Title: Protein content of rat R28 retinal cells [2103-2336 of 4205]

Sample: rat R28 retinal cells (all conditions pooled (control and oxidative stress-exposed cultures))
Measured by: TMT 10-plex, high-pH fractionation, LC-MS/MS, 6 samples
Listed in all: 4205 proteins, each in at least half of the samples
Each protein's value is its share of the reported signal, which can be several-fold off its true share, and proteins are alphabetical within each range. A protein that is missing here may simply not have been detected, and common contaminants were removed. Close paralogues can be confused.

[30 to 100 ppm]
Gene	Name
Abr	Active breakpoint cluster region-related protein
Acbd3	Acyl-Coenzyme A binding domain containing 3
Aco1	Cytoplasmic aconitate hydratase
Acot13	Acyl-CoA thioesterase 13
Adsl	Adenylosuccinate lyase
Ago2	Protein argonaute-2
Akap8l	A-kinase-anchoring protein 8-like
Anapc5	Anaphase-promoting complex subunit 5
Ank3	Ankyrin-3
Ankle2	Ankyrin repeat and LEM domain-containing protein 2
Ankmy2	Ankyrin repeat and MYND domain containing 2 (Predicted)
Ap2a2	AP-2 complex subunit alpha
Arf2	ADP-ribosylation factor
Arf4	ADP-ribosylation factor
Arhgap5	LRRGT00098
Arid4b	AT-rich interactive domain-containing protein 4B
Atad1	Outer mitochondrial transmembrane helix translocase
Atad2b	ATPase family, AAA domain-containing 2B
Atp6ap2	Renin receptor
Atp6v1g1	V-type proton ATPase subunit G
Atp6v1h	V-type proton ATPase subunit H
Atpaf1	ATP synthase mitochondrial F1 complex assembly factor 1
Atxn10	Ataxin-10
Aup1	Lipid droplet-regulating VLDL assembly factor AUP1
Basp1	Brain acid soluble protein 1
Blvra	Biliverdin reductase A
Brix1	Ribosome biogenesis protein BRX1 homolog
Bud13	BUD13 homolog
Cab39	Calcium-binding protein 39
Cactin	Cactin
Cast	Calpastatin
Ccbl1	Kynurenine--oxoglutarate transaminase 1
Ccdc88a	Coiled coil domain-containing 88A
Cd48	CD48 antigen
Cdkn2a	RCG53482, isoform CRA_b
Cdkn2aip	CDKN2A-interacting protein
Cers4	Ceramide synthase 4
Chd8	Chromodomain-helicase-DNA-binding protein 8
Cirbp	Cold-inducible RNA-binding protein
Clasp1	Cytoplasmic linker-associated protein 1
Cotl1	Coactosin-like protein
Cox15	Cox15 protein
Cpeb4	Cytoplasmic polyadenylation element-binding protein 4
Ctgf	CCN family member 2
Cyp20a1	Cytochrome P450 20A1
Dcps	m7GpppX diphosphatase
Dctn2	Dynactin subunit 2
Ddx39a	RNA helicase
Ddx51	DEAD (Asp-Glu-Ala-Asp) box polypeptide 51 (Predicted), isoform CRA_b
Dhx16	RNA helicase
Dnttip1	Deoxynucleotidyltransferase terminal-interacting protein 1
Dock10	Dedicator of cytokinesis 10
Drosha	Drosha ribonuclease III
Dtd1	D-aminoacyl-tRNA deacylase
Eftud1	Elongation factor-like GTPase 1
Ehd3	EH domain-containing protein 3
Eif2ak2	Interferon-induced, double-stranded RNA-activated protein kinase
Eif4g3	Eukaryotic translation initiation factor 4 gamma, 3
Elmo2	Engulfment and cell motility 2
Eml4	EMAP-like 4
ENSRNOG00000064122	Ribosomal_L7Ae domain-containing protein
ENSRNOG00000066925	Dynein light chain
Epg5	Ectopic P-granules 5 autophagy tethering factor
Eps15	Epidermal growth factor receptor pathway substrate 15 isoform B
Esf1	Esf1 protein
Exoc4	Exocyst complex component Sec8
Exosc1	Exosome component 1
Exosc5	Exosome component 5
Exosc6	Exosome component 6
Farp1	FERM, ARHGEF and pleckstrin domain-containing protein 1
Fbln1	Fibulin-1
Foxo3	Forkhead box O3
Foxred2	FAD-dependent oxidoreductase domain-containing 2
Fras1	Fraser extracellular matrix complex subunit 1
Gcc2	GRIP and coiled-coil domain-containing protein 2
Ggcx	Vitamin K-dependent gamma-carboxylase
Golga5	Golgin subfamily A member 5
Gpatch8	G patch domain-containing 8
Gripap1	GRIP1-associated protein 1
Grwd1	Glutamate-rich WD repeat-containing protein 1
Gsto1	Glutathione S-transferase omega
Gtf2b	Transcription initiation factor IIB
Gtf2h4	General transcription factor IIH subunit 4
H3f3c	Histone H3
Hira	Protein HIRA
Hmga1	High mobility group protein HMG-I/HMG-Y
Hmgb3	High mobility group box 3
Hmgcr	3-hydroxy-3-methylglutaryl coenzyme A reductase
Hprt1	Hypoxanthine phosphoribosyltransferase
Hsd17b8	(3R)-3-hydroxyacyl-CoA dehydrogenase
Hspa4l	Heat shock 70kDa protein 4-like (Predicted), isoform CRA_b
Ide	Insulin-degrading enzyme
Igf2bp2	Insulin-like growth factor 2 mRNA-binding protein 2
Inf2	Inverted formin 2
Ints2	Integrator complex subunit 2
Ints7	Integrator complex subunit 7
Ipo9	Importin 9
Kat2a	Histone acetyltransferase
Kif15	Kinesin family member 15, isoform CRA_a
Kif5c	Kinesin-like protein
Llgl1	Lethal(2) giant larvae protein homolog 1
LOC100910130	Family with sequence similarity 50, member A
LOC100910164	ELMO domain-containing protein 2-like
LOC100911130	Translocase of inner mitochondrial membrane 17b
LOC100912027	60S ribosomal protein L27
LOC100912029	Similar to DNA segment, Chr 19, Brigham & Womens Genetics 1357-expressed
LOC102549957	Heat shock cognate protein 70, pseudogene 1
LOC499235	Protein CDV3 homolog
LOC500959	Triosephosphate isomerase
Lrba	LPS-responsive beige-like anchor protein
Med14	Mediator of RNA polymerase II transcription subunit 14
Med18	Mediator of RNA polymerase II transcription subunit 18
Med27	Mediator of RNA polymerase II transcription subunit 27
Mettl7a	Methyltransferase like 7A, isoform CRA_a
Mgat1	Alpha-1,3-mannosyl-glycoprotein 2-beta-N-acetylglucosaminyltransferase
Mmab	Metabolism of cobalamin-associated B
Mrpl19	Mitochondrial ribosomal protein L19
Mrpl33	39S ribosomal protein L33, mitochondrial
Mrpl44	Mitochondrial ribosomal protein L44
Mrpl54	Mitochondrial ribosomal protein L54
Mrps33	Mitochondrial ribosomal protein S33
Mrps36	Mitochondrial ribosomal protein S36
Msi2	Musashi RNA-binding protein 2
Mta3	Metastasis-associated 1 family, member 3
Nap1l4	Nucleosome assembly protein 1-like 4
Nars	asparagine--tRNA ligase
Ncaph	Condensin complex subunit 2
Ncaph2	Condensin-2 complex subunit H2
Ncor2	Nuclear receptor co-repressor 2
Ndufb9	NADH dehydrogenase [ubiquinone] 1 beta subcomplex subunit 9
Nf1	Neurofibromin
Nfkb1	Nuclear factor NF-kappa-B p105 subunit
Nfxl1	Nuclear transcription factor, X-box-binding-like 1
Nkrf	NF-kappaB repressing factor
Nme3	Nucleoside diphosphate kinase
Noc3l	Nucleolar complex protein 3 homolog
Nol8	Nucleolar protein 8
Otud6b	ubiquitinyl hydrolase 1
Oxsm	3-oxoacyl-[acyl-carrier-protein] synthase, mitochondrial
Oxsr1	Serine/threonine-protein kinase OSR1
P3h4	Endoplasmic reticulum protein SC65
Pacs1	Phosphofurin acidic cluster sorting protein 1
Pak4	non-specific serine/threonine protein kinase
Palld	Palladin
Papola	Poly(A) polymerase
Paxbp1	PAX3 and PAX7-binding protein 1
Pcbp1	Poly(rC)-binding protein 1
Pdlim7	PDZ and LIM domain protein 7
Pex11b	Peroxisomal biogenesis factor 11 beta
Pgk2	Phosphoglycerate kinase
Phldb1	Pleckstrin homology-like domain family B member 1
Pi4ka	1-phosphatidylinositol 4-kinase
Pitpna	Phosphatidylinositol transfer protein alpha isoform
Plxna1	Plexin A1
Pola1	DNA polymerase
Polr1c	DNA-directed RNA polymerases I and III subunit RPAC1
Pop4	Ribonuclease P protein subunit p29
Prim1	DNA primase
Prpsap2	Prpsap2 protein
Psmb8	Proteasome subunit beta
Q7M0G5	52K protein
Qrich1	Glutamine-rich 1
Rab3gap1	Rab3 GTPase-activating protein catalytic subunit
Rab3gap2	Rab3 GTPase-activating protein non-catalytic subunit
Rabep1	Rab GTPase-binding effector protein 1
Rabgap1	RAB GTPase-activating protein 1
Rad18	RING-type E3 ubiquitin transferase
Rbm19	RNA-binding motif protein 19
Rbm45	Developmentally regulated RNA-binding protein 1
Rbm7	RNA-binding motif protein 7
Rbx1	E3 ubiquitin-protein ligase RBX1
RGD1560821	TRASH domain-containing protein
RGD1560917	Similar to mitochondrial ribosomal protein L41
RGD1561671	Ubiquinol-cytochrome-c reductase complex assembly factor 2
RGD1564469	60S acidic ribosomal protein P0
Rhog	Ras homolog family member G
Rnh1	Ribonuclease inhibitor
Rpp30	Ribonuclease P/MRP subunit p30
Rptor	Regulatory-associated protein of MTOR, complex 1
Rsf1	Remodeling and spacing factor 1
Scarf2	Scavenger receptor class F, member 2
Sdad1	Protein SDA1
Sec23b	Protein transport protein SEC23
Sec24b	SEC24 homolog B, COPII coat complex component
Sidt2	SID1 transmembrane family member 2
Skp1	S-phase kinase-associated protein 1
Slc12a4	Solute carrier family 12 member 4
Slc44a1	Choline transporter-like protein
Smarcb1	SWI/SNF-related matrix-associated actin-dependent regulator of chromatin subfamily B member 1
Smg8	Nonsense-mediated mRNA decay factor SMG8
Snrpb2	RCG27500, isoform CRA_c
Sp100	SP100 nuclear antigen
Spast	Spastin
Specc1l	Cytospin-A
Sqstm1	Sequestosome-1
Srcap	Snf2-related CREBBP activator protein
Srsf9	Serine/arginine-rich-splicing factor 9
Strn4	Strn4 protein
Sugt1	Protein SGT1 homolog
Sumf2	Sulfatase-modifying factor 2
Sun1	Sad1 and UNC84 domain-containing 1
Sypl1	Synaptophysin-like 1
Taf6	TAF6 RNA polymerase II, TATA box binding protein (TBP)-associated factor
Tars2	threonine--tRNA ligase
Tbc1d15	TBC1 domain family, member 15
Tbk1	Similar to TANK-binding kinase 1
Tbl1xr1	TBL1X/Y-related 1
Tmed1	Transmembrane emp24 domain-containing protein 1
Tmem11	Transmembrane protein 11, mitochondrial
Tmlhe	Trimethyllysine dioxygenase, mitochondrial
Tnks1bp1	Tankyrase 1-binding protein 1
Tpt1	Translationally-controlled tumor protein
Tsn	Translin
Ttc13	Tetratricopeptide repeat domain 13
Ube2h	Ubiquitin-conjugating enzyme E2H
Ube2v2	Ubiquitin-conjugating enzyme E2 variant 2
Ufc1	Ubiquitin-fold modifier-conjugating enzyme 1
Ufd1	Ubiquitin recognition factor in ER-associated degradation protein 1
Usp47	Ubiquitin carboxyl-terminal hydrolase 47
Vps13c	Vacuolar protein sorting 13 homolog C
Vps16	Vacuolar protein sorting-associated protein 16 homolog
Vps26a	Vacuolar protein sorting 26 (Yeast), isoform CRA_e
Vps35l	VPS35 endosomal protein-sorting factor-like
Vta1	Similar to RIKEN cDNA 1110059P08
Wdr33	Pre-mRNA 3 end processing protein WDR33
Wdr36	WD repeat domain 36
Wdr44	WD repeat-containing protein 44
Wibg	PYM homolog 1, exon junction complex-associated factor
Xrcc1	DNA repair protein XRCC1
Yipf4	Protein YIPF
Zc3hav1	RCG27903, isoform CRA_b
Zdhhc6	Palmitoyltransferase
Zfp207	RCG33491, isoform CRA_b
Zfp763	Zinc finger protein 124 (HZF-16) (Predicted), isoform CRA_b